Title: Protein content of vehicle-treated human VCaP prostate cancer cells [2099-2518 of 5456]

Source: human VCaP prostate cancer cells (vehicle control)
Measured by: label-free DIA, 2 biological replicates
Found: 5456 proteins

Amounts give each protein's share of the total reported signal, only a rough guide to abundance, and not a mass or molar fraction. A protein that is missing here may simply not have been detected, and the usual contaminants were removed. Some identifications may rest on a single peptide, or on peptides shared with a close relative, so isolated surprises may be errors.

rank	gene	protein	abundance (ppm)	found_in
2099	CCDC47	PAT complex subunit CCDC47	64	2/2
2100	NUP160	Nuclear pore complex protein Nup160	64	2/2
2101	IST1	IST1 homolog	64	2/2
2102	GOLM2	Protein GOLM2	64	2/2
2103	MRPS27	Small ribosomal subunit protein mS27	64	2/2
2104	TSG101	Tumor susceptibility gene 101 protein	64	2/2
2105	MPC2	Mitochondrial pyruvate carrier 2	64	2/2
2106	OGA	Protein O-GlcNAcase	64	2/2
2107	MYEF2	Myelin expression factor 2	64	2/2
2108	UBFD1	Ubiquitin domain-containing protein UBFD1	63	2/2
2109	CAB39L	Calcium-binding protein 39-like	63	2/2
2110	PPP1CC	Serine/threonine-protein phosphatase PP1-gamma catalytic subunit	63	2/2
2111	NFU1	NFU1 iron-sulfur cluster scaffold homolog, mitochondrial	63	2/2
2112	LPCAT3	Lysophospholipid acyltransferase 5	63	2/2
2113	FOXK1	Forkhead box protein K1	63	2/2
2114	MRPL47	Large ribosomal subunit protein uL29m	63	2/2
2115	CEPT1	Choline/ethanolaminephosphotransferase 1	63	2/2
2116	MSI2	RNA-binding protein Musashi homolog 2	63	2/2
2117	SPAG7	Sperm-associated antigen 7	63	2/2
2118	PRP4K	Serine/threonine-protein kinase PRP4 homolog	63	2/2
2119	MDC1	Mediator of DNA damage checkpoint protein 1	63	2/2
2120	SUMF2	Inactive C-alpha-formylglycine-generating enzyme 2	63	2/2
2121	DAP3	Small ribosomal subunit protein mS29	63	2/2
2122	UBE2A	Ubiquitin-conjugating enzyme E2 A	63	2/2
2123	DIDO1	Death-inducer obliterator 1	63	2/2
2124	PURA	Transcriptional activator protein Pur-alpha	63	2/2
2125	NAPG	Gamma-soluble NSF attachment protein	63	2/2
2126	NT5C2	Cytosolic purine 5'-nucleotidase	63	2/2
2127	PRKAB1	5'-AMP-activated protein kinase subunit beta-1	62	2/2
2128	VBP1	Prefoldin subunit 3	62	2/2
2129	SNTB2	Beta-2-syntrophin	62	2/2
2130	TOM1L1	TOM1-like protein 1	62	2/2
2131	VKORC1L1	Vitamin K epoxide reductase complex subunit 1-like protein 1	62	2/2
2132	YIPF4	Protein YIPF4	62	2/2
2133	COX17	Cytochrome c oxidase copper chaperone	62	2/2
2134	MRPL54	Large ribosomal subunit protein mL54	62	2/2
2135	HMBS	Porphobilinogen deaminase	62	2/2
2136	CXADR	Coxsackievirus and adenovirus receptor	62	2/2
2137	KDM1A	Lysine-specific histone demethylase 1A	62	2/2
2138	SMCHD1	Structural maintenance of chromosomes flexible hinge domain-containing protein 1	62	2/2
2139	POFUT1	GDP-fucose protein O-fucosyltransferase 1	62	2/2
2140	PDZD11	PDZ domain-containing protein 11	62	2/2
2141	EIF2B1	Translation initiation factor eIF2B subunit alpha	62	2/2
2142	TRA2A	Transformer-2 protein homolog alpha	62	2/2
2143	AUH	Methylglutaconyl-CoA hydratase, mitochondrial	62	2/2
2144	PTGES	Prostaglandin E synthase	62	2/2
2145	MRPL53	Large ribosomal subunit protein mL53	62	2/2
2146	UNC119B/UNC119	Protein unc-119 homolog B	62	2/2
2147	PURB	Transcriptional regulator protein Pur-beta	62	2/2
2148	GON7	EKC/KEOPS complex subunit GON7	62	2/2
2149	MAP2K4	Dual specificity mitogen-activated protein kinase kinase 4	61	2/2
2150	G6PD	Glucose-6-phosphate 1-dehydrogenase	61	2/2
2151	RACGAP1	Rac GTPase-activating protein 1	61	2/2
2152	TOR1AIP2	Torsin-1A-interacting protein 2	61	2/2
2153	MTCH1	Mitochondrial carrier homolog 1	61	2/2
2154	ADD3	Gamma-adducin	61	2/2
2155	PIR	Pirin	61	2/2
2156	TMEM230	Transmembrane protein 230	61	2/2
2157	OXA1L	Mitochondrial inner membrane protein OXA1L	61	2/2
2158	SRC	Proto-oncogene tyrosine-protein kinase Src	61	2/2
2159	DCUN1D5/DCUN1D4	DCN1-like protein 5	61	2/2
2160	NUDCD1	NudC domain-containing protein 1	61	2/2
2161	CTSB	Cathepsin B	61	2/2
2162	PTGES2	Prostaglandin E synthase 2	61	2/2
2163	SNX6	Sorting nexin-6	61	2/2
2164	TBCE	Tubulin-specific chaperone E	61	2/2
2165	PPP6R3	Serine/threonine-protein phosphatase 6 regulatory subunit 3	60	2/2
2166	ARL2	ADP-ribosylation factor-like protein 2	60	2/2
2167	DDRGK1	DDRGK domain-containing protein 1	60	2/2
2168	SNX3	Sorting nexin-3	60	2/2
2169	LSM12	Protein LSM12	60	2/2
2170	POLR2B	DNA-directed RNA polymerase II subunit RPB2	60	2/2
2171	RIPK2	Receptor-interacting serine/threonine-protein kinase 2	60	2/2
2172	CUL3	Cullin-3	60	2/2
2173	SURF2	Surfeit locus protein 2	60	2/2
2174	THOC5	THO complex subunit 5	60	2/2
2175	PRPSAP2	Phosphoribosyl pyrophosphate synthase-associated protein 2	60	2/2
2176	PNPLA4	Patatin-like phospholipase domain-containing protein 4	60	2/2
2177	PTS	6-pyruvoyl tetrahydrobiopterin synthase	60	2/2
2178	CD59	CD59 glycoprotein	60	2/2
2179	RRP1B	Ribosomal RNA processing protein 1 homolog B	60	2/2
2180	SFXN4	Sideroflexin-4	60	2/2
2181	PDIA5	Protein disulfide-isomerase A5	60	2/2
2182	XPOT	Exportin-T	60	2/2
2183	GOLGA3	Golgin subfamily A member 3	60	2/2
2184	RPAP3	RNA polymerase II-associated protein 3	60	2/2
2185	NDUFB7	NADH dehydrogenase [ubiquinone] 1 beta subcomplex subunit 7	59	2/2
2186	AKAP9	A-kinase anchor protein 9	59	2/2
2187	GYG1	Glycogenin-1	59	2/2
2188	THOC2	THO complex subunit 2	59	2/2
2189	MRPS31	Small ribosomal subunit protein mS31	59	2/2
2190	PALS2	Protein PALS2	59	2/2
2191	FAM136A	Protein FAM136A	59	2/2
2192	STAG2	Cohesin subunit SA-2	59	2/2
2193	CSNK1D/CSNK1E	Casein kinase I isoform delta	59	2/2
2194	ADPGK	ADP-dependent glucokinase	59	2/2
2195	DHX30	ATP-dependent RNA helicase DHX30	59	2/2
2196	LSR	Lipolysis-stimulated lipoprotein receptor	59	2/2
2197	WDR11	WD repeat-containing protein 11	59	2/2
2198	ARFIP1	Arfaptin-1	59	2/2
2199	EIF2B3	Translation initiation factor eIF2B subunit gamma	59	2/2
2200	ADISSP	Adipose-secreted signaling protein	59	2/2
2201	ANKRD17/ANKHD1	Ankyrin repeat domain-containing protein 17	59	2/2
2202	TMEM65	Transmembrane protein 65	59	2/2
2203	GYS1	Glycogen [starch] synthase, muscle	59	2/2
2204	TNPO1	Transportin-1	58	2/2
2205	FAH	Fumarylacetoacetase	58	2/2
2206	STARD10	START domain-containing protein 10	58	2/2
2207	DNAJC3	DnaJ homolog subfamily C member 3	58	2/2
2208	VPS13C	Intermembrane lipid transfer protein VPS13C	58	2/2
2209	SCAMP3	Secretory carrier-associated membrane protein 3	58	2/2
2210	MAIP1	m-AAA protease-interacting protein 1, mitochondrial	58	2/2
2211	SQOR	Sulfide:quinone oxidoreductase, mitochondrial	58	2/2
2212	HPF1	Histone PARylation factor 1	58	2/2
2213	KIF1A	Kinesin-like protein KIF1A	58	2/2
2214	BAX	Apoptosis regulator BAX	58	2/2
2215	RRP9	U3 small nucleolar RNA-interacting protein 2	58	2/2
2216	DRG1	Developmentally-regulated GTP-binding protein 1	58	2/2
2217	ABR	Active breakpoint cluster region-related protein	58	2/2
2218	PPP2R5C	Serine/threonine-protein phosphatase 2A 56 kDa regulatory subunit gamma isoform	58	2/2
2219	POLR1D	DNA-directed RNA polymerases I and III subunit RPAC2	58	2/2
2220	EI24	Etoposide-induced protein 2.4 homolog	58	2/2
2221	MRPL44	Large ribosomal subunit protein mL44	58	2/2
2222	ATP1A3	Sodium/potassium-transporting ATPase subunit alpha-3	58	2/2
2223	SSRP1	FACT complex subunit SSRP1	58	2/2
2224	GAA	Lysosomal alpha-glucosidase	58	2/2
2225	NCAPD2	Condensin complex subunit 1	58	2/2
2226	PPM1A	Protein phosphatase 1A	58	2/2
2227	C11orf54	Ester hydrolase C11orf54	58	2/2
2228	MTHFD1L	Monofunctional C1-tetrahydrofolate synthase, mitochondrial	57	2/2
2229	FDFT1	Squalene synthase	57	2/2
2230	GOLGA2	Golgin subfamily A member 2	57	2/2
2231	NIF3L1	NIF3-like protein 1	57	2/2
2232	TOR1AIP1	Torsin-1A-interacting protein 1	57	2/2
2233	PODXL	Podocalyxin	57	2/2
2234	ENDOD1	Endonuclease domain-containing 1 protein	57	2/2
2235	RNMT	mRNA cap guanine-N(7) methyltransferase	57	2/2
2236	LAMTOR2	Ragulator complex protein LAMTOR2	57	2/2
2237	GTF3C1	General transcription factor 3C polypeptide 1	57	2/2
2238	PPP4R2	Serine/threonine-protein phosphatase 4 regulatory subunit 2	57	2/2
2239	AAK1	AP2-associated protein kinase 1	57	2/2
2240	RING1	E3 ubiquitin-protein ligase RING1	57	2/2
2241	MRPS10	Small ribosomal subunit protein uS10m	57	2/2
2242	PIN4	Peptidyl-prolyl cis-trans isomerase NIMA-interacting 4	57	2/2
2243	PBRM1	Protein polybromo-1	57	2/2
2244	YTHDF2	YTH domain-containing family protein 2	57	2/2
2245	C17orf75	Protein Njmu-R1	57	2/2
2246	PLIN3	Perilipin-3	57	2/2
2247	ZBTB7B	Zinc finger and BTB domain-containing protein 7B	57	2/2
2248	DNM3/DNM2	Dynamin-3	57	2/2
2249	RAVER1	Ribonucleoprotein PTB-binding 1	57	2/2
2250	ZNF385B	Zinc finger protein 385B	57	2/2
2251	D2HGDH	D-2-hydroxyglutarate dehydrogenase, mitochondrial	56	2/2
2252	ATPAF1	ATP synthase mitochondrial F1 complex assembly factor 1	56	2/2
2253	MRPS35	Small ribosomal subunit protein mS35	56	2/2
2254	CAAP1	Caspase activity and apoptosis inhibitor 1	56	2/2
2255	AGFG1	Arf-GAP domain and FG repeat-containing protein 1	56	2/2
2256	TBC1D9B	TBC1 domain family member 9B	56	2/2
2257	CGGBP1	CGG triplet repeat-binding protein 1	56	2/2
2258	RAP2C/RAP2A/RAP2B	Ras-related protein Rap-2c	56	2/2
2259	PANK4	4'-phosphopantetheine phosphatase	56	2/2
2260	CHMP4A	Charged multivesicular body protein 4a	56	2/2
2261	UBE2Q1	Ubiquitin-conjugating enzyme E2 Q1	56	2/2
2262	XRCC1	DNA repair protein XRCC1	56	2/2
2263	GPHN	Gephyrin	56	2/2
2264	GNA11	Guanine nucleotide-binding protein subunit alpha-11	56	2/2
2265	GIT1	ARF GTPase-activating protein GIT1	56	2/2
2266	OPLAH	5-oxoprolinase	56	2/2
2267	GTPBP4	GTP-binding protein 4	56	2/2
2268	SUGT1	Protein SGT1 homolog	56	2/2
2269	RALB	Ras-related protein Ral-B	56	2/2
2270	SDHC	Succinate dehydrogenase cytochrome b560 subunit, mitochondrial	56	2/2
2271	ACOT8	Acyl-coenzyme A thioesterase 8	56	2/2
2272	HGS	Hepatocyte growth factor-regulated tyrosine kinase substrate	56	2/2
2273	LRSAM1	E3 ubiquitin-protein ligase LRSAM1	55	2/2
2274	ARFGEF1/ARFGEF2	Brefeldin A-inhibited guanine nucleotide-exchange protein 1	55	2/2
2275	FOXP1	Forkhead box protein P1	55	2/2
2276	DMAC2L	ATP synthase subunit s, mitochondrial	55	2/2
2277	ECT2	Protein ECT2	55	2/2
2278	BCCIP	BRCA2 and CDKN1A-interacting protein	55	2/2
2279	SIPA1	Signal-induced proliferation-associated protein 1	55	2/2
2280	ERAL1	GTPase Era, mitochondrial	55	2/2
2281	ACO1	Cytoplasmic aconitate hydratase	55	2/2
2282	NIP7	60S ribosome subunit biogenesis protein NIP7 homolog	55	2/2
2283	EPDR1	Mammalian ependymin-related protein 1	55	2/2
2284	FAM83H	Protein FAM83H	55	2/2
2285	SDC1	Syndecan-1	55	2/2
2286	TMEM192	Transmembrane protein 192	55	2/2
2287	DYNC1LI2	Cytoplasmic dynein 1 light intermediate chain 2	55	2/2
2288	MRPL2	Large ribosomal subunit protein uL2m	55	2/2
2289	ZNF787	Zinc finger protein 787	55	2/2
2290	RALGAPA1	Ral GTPase-activating protein subunit alpha-1	55	2/2
2291	ACOT2/ACOT1	Acyl-coenzyme A thioesterase 2, mitochondrial	55	2/2
2292	DCK	Deoxycytidine kinase	55	2/2
2293	LYPLAL1	Lysophospholipase-like protein 1	55	2/2
2294	APLP2	Amyloid beta precursor like protein 2	55	2/2
2295	ORC4	Origin recognition complex subunit 4	55	2/2
2296	PIGT	GPI-anchor transamidase component PIGT	55	2/2
2297	UMPS	Uridine 5'-monophosphate synthase	55	2/2
2298	RAB2B	Ras-related protein Rab-2B	55	2/2
2299	DIMT1	Dimethyladenosine transferase	55	2/2
2300	QSOX2	Sulfhydryl oxidase 2	54	2/2
2301	ATP6V0A1	V-type proton ATPase 116 kDa subunit a 1	54	2/2
2302	GPN1	GPN-loop GTPase 1	54	2/2
2303	RSRC2	Arginine/serine-rich coiled-coil protein 2	54	2/2
2304	SYMPK	Symplekin	54	2/2
2305	PSMD9	26S proteasome non-ATPase regulatory subunit 9	54	2/2
2306	CPOX	Oxygen-dependent coproporphyrinogen-III oxidase, mitochondrial	54	2/2
2307	HNRNPA1L2/HNRNPA3/HNRNPA1	Heterogeneous nuclear ribonucleoprotein A1-like 2	54	1/2
2308	B4GAT1	Beta-1,4-glucuronyltransferase 1	54	2/2
2309	DERL1	Derlin-1	54	2/2
2310	ITPR3	Inositol 1,4,5-trisphosphate-gated calcium channel ITPR3	54	2/2
2311	RUFY1	RUN and FYVE domain-containing protein 1	54	2/2
2312	SEC23IP	SEC23-interacting protein	54	2/2
2313	SKIC2	Superkiller complex protein 2	54	2/2
2314	MRPS26	Small ribosomal subunit protein mS26	54	2/2
2315	FTH1	Ferritin heavy chain	54	2/2
2316	TLE5	TLE family member 5	54	2/2
2317	PTPN23	Tyrosine-protein phosphatase non-receptor type 23	54	2/2
2318	NXN	Nucleoredoxin	54	2/2
2319	COPS7B	COP9 signalosome complex subunit 7b	54	2/2
2320	RALGAPB	Ral GTPase-activating protein subunit beta	54	2/2
2321	CUL1	Cullin-1	54	2/2
2322	MRPL22	Large ribosomal subunit protein uL22m	54	2/2
2323	DOCK7	Dedicator of cytokinesis protein 7	54	2/2
2324	PTPRJ	Receptor-type tyrosine-protein phosphatase eta	54	2/2
2325	KNTC1	Kinetochore-associated protein 1	54	2/2
2326	DPM3	Dolichol-phosphate mannosyltransferase subunit 3	53	2/2
2327	CALD1	Caldesmon	53	2/2
2328	PROCR	Endothelial protein C receptor	53	2/2
2329	CSTF2	Cleavage stimulation factor subunit 2	53	2/2
2330	ALDH16A1	Aldehyde dehydrogenase family 16 member A1	53	2/2
2331	TP53RK	EKC/KEOPS complex subunit TP53RK	53	2/2
2332	ATXN7L3B	Ataxin-7-like protein 3B	53	2/2
2333	NPLOC4	Nuclear protein localization protein 4 homolog	53	2/2
2334	AP2A1	AP-2 complex subunit alpha-1	53	2/2
2335	UBE2G2	Ubiquitin-conjugating enzyme E2 G2	53	2/2
2336	TMEM126A	Transmembrane protein 126A	53	2/2
2337	CHCHD2/CHCHD2P9	Coiled-coil-helix-coiled-coil-helix domain-containing protein 2	53	2/2
2338	MRPL20	Large ribosomal subunit protein bL20m	53	2/2
2339	PPAT	Amidophosphoribosyltransferase	53	2/2
2340	HNMT	Histamine N-methyltransferase	53	2/2
2341	SUN2	SUN domain-containing protein 2	53	2/2
2342	RAB24	Ras-related protein Rab-24	53	2/2
2343	DERA	Deoxyribose-phosphate aldolase	53	2/2
2344	CTNNBL1	Beta-catenin-like protein 1	53	2/2
2345	NIPSNAP3A	Protein NipSnap homolog 3A	53	2/2
2346	SUPV3L1	ATP-dependent RNA helicase SUPV3L1, mitochondrial	53	2/2
2347	ZBTB10	Zinc finger and BTB domain-containing protein 10	53	2/2
2348	NADK2	NAD kinase 2, mitochondrial	53	2/2
2349	CSTF1	Cleavage stimulation factor subunit 1	53	2/2
2350	ADIRF	Adipogenesis regulatory factor	53	2/2
2351	AP1M2	AP-1 complex subunit mu-2	53	2/2
2352	CD99	CD99 antigen	53	2/2
2353	CCDC117	Coiled-coil domain-containing protein 117	53	2/2
2354	MRPS2	Small ribosomal subunit protein uS2m	53	2/2
2355	EMC4	ER membrane protein complex subunit 4	53	2/2
2356	DDX24	ATP-dependent RNA helicase DDX24	52	2/2
2357	SNX27	Sorting nexin-27	52	2/2
2358	TFCP2	Alpha-globin transcription factor CP2	52	2/2
2359	PSMG1	Proteasome assembly chaperone 1	52	2/2
2360	FIBP	Acidic fibroblast growth factor intracellular-binding protein	52	2/2
2361	ZNF830	Zinc finger protein 830	52	2/2
2362	GCHFR	GTP cyclohydrolase 1 feedback regulatory protein	52	2/2
2363	DNAJC2	DnaJ homolog subfamily C member 2	52	2/2
2364	THOC6	THO complex subunit 6	52	2/2
2365	SP3	Transcription factor Sp3	52	2/2
2366	NBEA/LRBA	Neurobeachin	52	2/2
2367	ETFDH	Electron transfer flavoprotein-ubiquinone oxidoreductase, mitochondrial	52	2/2
2368	MPRIP	Myosin phosphatase Rho-interacting protein	52	2/2
2369	WDR45B	WD repeat domain phosphoinositide-interacting protein 3	52	2/2
2370	MAX	Protein max	52	2/2
2371	PPIE	Peptidyl-prolyl cis-trans isomerase E	52	2/2
2372	ANP32E	Acidic leucine-rich nuclear phosphoprotein 32 family member E	52	2/2
2373	M6PR	Cation-dependent mannose-6-phosphate receptor	52	2/2
2374	FAM177A1	Protein FAM177A1	52	2/2
2375	YTHDF3	YTH domain-containing family protein 3	52	2/2
2376	NFIX/NFIA	Nuclear factor 1 X-type	52	2/2
2377	AGPAT3	1-acyl-sn-glycerol-3-phosphate acyltransferase gamma	52	2/2
2378	GNPDA1	Glucosamine-6-phosphate deaminase 1	52	2/2
2379	PUS1	Pseudouridylate synthase 1 homolog	52	2/2
2380	CBLL1	E3 ubiquitin-protein ligase Hakai	52	2/2
2381	SDAD1	Protein SDA1 homolog	52	2/2
2382	NENF	Neudesin	52	2/2
2383	SMNDC1	Survival of motor neuron-related-splicing factor 30	52	2/2
2384	PLCG1	1-phosphatidylinositol 4,5-bisphosphate phosphodiesterase gamma-1	52	2/2
2385	PPME1	Protein phosphatase methylesterase 1	52	2/2
2386	TTC19	Tetratricopeptide repeat protein 19, mitochondrial	52	2/2
2387	ZC3HAV1L	Zinc finger CCCH-type antiviral protein 1-like	51	2/2
2388	GPAA1	GPI-anchor transamidase component GPAA1	51	2/2
2389	SDF2L1	Stromal cell-derived factor 2-like protein 1	51	2/2
2390	ECHDC3	Enoyl-CoA hydratase domain-containing protein 3, mitochondrial	51	2/2
2391	VPS4B/FIGNL1/VPS4A	Vacuolar protein sorting-associated protein 4B	51	2/2
2392	USP13/USP5	Ubiquitin carboxyl-terminal hydrolase 13	51	2/2
2393	ARHGEF16	Rho guanine nucleotide exchange factor 16	51	2/2
2394	CCNT1	Cyclin-T1	51	2/2
2395	ORC2	Origin recognition complex subunit 2	51	2/2
2396	MICOS13	MICOS complex subunit MIC13	51	2/2
2397	LRRK1	Leucine-rich repeat serine/threonine-protein kinase 1	51	2/2
2398	NUP54	Nucleoporin p54	51	2/2
2399	NUDCD2	NudC domain-containing protein 2	51	2/2
2400	JTB	Protein JTB	51	2/2
2401	EIPR1	EARP and GARP complex-interacting protein 1	51	2/2
2402	PIGK	GPI-anchor transamidase	51	2/2
2403	PDCD11	Protein RRP5 homolog	51	2/2
2404	SCGN	Secretagogin	51	2/2
2405	NBN	Nibrin	51	2/2
2406	AUP1	Lipid droplet-regulating VLDL assembly factor AUP1	51	2/2
2407	SKIC3	Superkiller complex protein 3	51	2/2
2408	NUDT16	U8 snoRNA-decapping enzyme	51	2/2
2409	CCDC12	Coiled-coil domain-containing protein 12	51	2/2
2410	DCP1A	mRNA-decapping enzyme 1A	51	2/2
2411	B3GALT6	Beta-1,3-galactosyltransferase 6	50	2/2
2412	PSMG2	Proteasome assembly chaperone 2	50	2/2
2413	DCTD	Deoxycytidylate deaminase	50	2/2
2414	GNG5	Guanine nucleotide-binding protein G(I)/G(S)/G(O) subunit gamma-5	50	2/2
2415	MYO18A	Unconventional myosin-XVIIIa	50	2/2
2416	ITPR1	Inositol 1,4,5-trisphosphate-gated calcium channel ITPR1	50	2/2
2417	DPF2	Zinc finger protein ubi-d4	50	2/2
2418	GMDS	GDP-mannose 4,6 dehydratase	50	2/2
2419	LUC7L3	Luc7-like protein 3	50	2/2
2420	AKT1S1	Proline-rich AKT1 substrate 1	50	2/2
2421	STXBP1	Syntaxin-binding protein 1	50	2/2
2422	MRPS6	Small ribosomal subunit protein bS6m	50	2/2
2423	TOM1L2	TOM1-like protein 2	50	2/2
2424	STRN	Striatin	50	2/2
2425	NCOR1	Nuclear receptor corepressor 1	50	2/2
2426	ARPC5	Actin-related protein 2/3 complex subunit 5	50	2/2
2427	RBM47	RNA-binding protein 47	50	2/2
2428	CD81	CD81 antigen	50	2/2
2429	RAB4A	Ras-related protein Rab-4A	50	2/2
2430	HPGD	15-hydroxyprostaglandin dehydrogenase [NAD(+)]	50	2/2
2431	LAMB1	Laminin subunit beta-1	50	2/2
2432	ENO2	Gamma-enolase	50	2/2
2433	MPST	3-mercaptopyruvate sulfurtransferase	50	2/2
2434	STAU1	Double-stranded RNA-binding protein Staufen homolog 1	50	2/2
2435	NUP35	Nucleoporin NUP35	50	2/2
2436	NECAP1	Adaptin ear-binding coat-associated protein 1	50	2/2
2437	IFT56	Intraflagellar transport protein 56	50	2/2
2438	TRNT1	CCA tRNA nucleotidyltransferase 1, mitochondrial	49	2/2
2439	RBBP9	Serine hydrolase RBBP9	49	2/2
2440	PEPD	Xaa-Pro dipeptidase	49	2/2
2441	LEO1	RNA polymerase-associated protein LEO1	49	2/2
2442	DIP2A/DIP2B	Disco-interacting protein 2 homolog A	49	2/2
2443	CBX5	Chromobox protein homolog 5	49	2/2
2444	ACSS2	Acetyl-coenzyme A synthetase, cytoplasmic	49	2/2
2445	ZC3H4	Zinc finger CCCH domain-containing protein 4	49	2/2
2446	ARIH1	E3 ubiquitin-protein ligase ARIH1	49	2/2
2447	SUPT6H	Transcription elongation factor SPT6	49	2/2
2448	DSP	Desmoplakin	49	2/2
2449	SREK1	Splicing regulatory glutamine/lysine-rich protein 1	49	2/2
2450	GTF2A2	Transcription initiation factor IIA subunit 2	49	2/2
2451	ESYT1	Extended synaptotagmin-1	49	2/2
2452	ERGIC3	Endoplasmic reticulum-Golgi intermediate compartment protein 3	49	2/2
2453	TRIM24	Transcription intermediary factor 1-alpha	49	2/2
2454	TMEM160	Transmembrane protein 160	49	2/2
2455	NNT	NAD(P) transhydrogenase, mitochondrial	49	2/2
2456	NCKAP1	Nck-associated protein 1	49	2/2
2457	PPFIA1	Liprin-alpha-1	49	2/2
2458	CDK9	Cyclin-dependent kinase 9	49	2/2
2459	ATP6V0D1	V-type proton ATPase subunit d 1	49	2/2
2460	UFM1	Ubiquitin-fold modifier 1	48	2/2
2461	TMEM167A	Protein kish-A	48	2/2
2462	GSTM3	Glutathione S-transferase Mu 3	48	2/2
2463	RAB13	Ras-related protein Rab-13	48	2/2
2464	RBBP5	Retinoblastoma-binding protein 5	48	2/2
2465	CCDC6	Coiled-coil domain-containing protein 6	48	2/2
2466	FDXR	NADPH:adrenodoxin oxidoreductase, mitochondrial	48	2/2
2467	PRKRA	Interferon-inducible double-stranded RNA-dependent protein kinase activator A	48	2/2
2468	EPM2AIP1	EPM2A-interacting protein 1	48	2/2
2469	UBE2C	Ubiquitin-conjugating enzyme E2 C	48	2/2
2470	RPL7L1	Ribosomal protein uL30-like	48	2/2
2471	PSME4	Proteasome activator complex subunit 4	48	2/2
2472	AARSD1	Alanyl-tRNA editing protein Aarsd1	48	2/2
2473	PFDN5	Prefoldin subunit 5	48	2/2
2474	OCRL	Inositol polyphosphate 5-phosphatase OCRL	48	2/2
2475	CTCF	Transcriptional repressor CTCF	48	2/2
2476	MT-ND2	NADH-ubiquinone oxidoreductase chain 2	48	2/2
2477	HACL1	2-hydroxyacyl-CoA lyase 1	48	2/2
2478	ATP2B1	Plasma membrane calcium-transporting ATPase 1	48	2/2
2479	DHFR	Dihydrofolate reductase	48	2/2
2480	DCAF7	DDB1- and CUL4-associated factor 7	48	2/2
2481	STAG1/STAG2	Cohesin subunit SA-1	48	2/2
2482	RAP1GAP	Rap1 GTPase-activating protein 1	48	2/2
2483	SESN3	Sestrin-3	48	2/2
2484	PXMP2	Peroxisomal membrane protein 2	48	2/2
2485	PHF3	PHD finger protein 3	48	2/2
2486	PXN	Paxillin	48	2/2
2487	ELAC2	Zinc phosphodiesterase ELAC protein 2	48	2/2
2488	NFIB	Nuclear factor 1 B-type	48	2/2
2489	EIF1AD	Probable RNA-binding protein EIF1AD	48	2/2
2490	USP9X	Ubiquitin carboxyl-terminal hydrolase 9X	48	2/2
2491	ZYX	Zyxin	48	2/2
2492	DNAAF5	Dynein axonemal assembly factor 5	48	2/2
2493	EIF2B2	Translation initiation factor eIF2B subunit beta	48	2/2
2494	PI4KA	Phosphatidylinositol 4-kinase alpha	48	2/2
2495	RTCA	RNA 3'-terminal phosphate cyclase	48	2/2
2496	OSTF1	Osteoclast-stimulating factor 1	48	2/2
2497	NIPBL	Nipped-B-like protein	47	2/2
2498	DNAJC19	Mitochondrial import inner membrane translocase subunit TIM14	47	2/2
2499	MSH2	DNA mismatch repair protein Msh2	47	2/2
2500	ZNF318	Zinc finger protein 318	47	2/2
2501	CDK11A/CDK11B	Cyclin-dependent kinase 11A	47	2/2
2502	LYAR	Cell growth-regulating nucleolar protein	47	2/2
2503	PPIL3	Peptidyl-prolyl cis-trans isomerase-like 3	47	2/2
2504	PPP1R14B	Protein phosphatase 1 regulatory subunit 14B	47	2/2
2505	PRC1	Protein regulator of cytokinesis 1	47	2/2
2506	TWF2	Twinfilin-2	47	2/2
2507	SUPT16H	FACT complex subunit SPT16	47	2/2
2508	PRKAR2B	cAMP-dependent protein kinase type II-beta regulatory subunit	47	2/2
2509	ANKLE2	Ankyrin repeat and LEM domain-containing protein 2	47	2/2
2510	PCYT2	Ethanolamine-phosphate cytidylyltransferase	47	2/2
2511	PDCL3	Phosducin-like protein 3	47	2/2
2512	LACTB	Serine beta-lactamase-like protein LACTB, mitochondrial	47	2/2
2513	RAP2B	Ras-related protein Rap-2b	47	2/2
2514	URM1	Ubiquitin-related modifier 1	47	2/2
2515	PREB	Guanine nucleotide-exchange factor SEC12	47	2/2
2516	EML2	Echinoderm microtubule-associated protein-like 2	47	2/2
2517	NDUFA6	NADH dehydrogenase [ubiquinone] 1 alpha subcomplex subunit 6	47	2/2
2518	CD63	CD63 antigen	47	2/2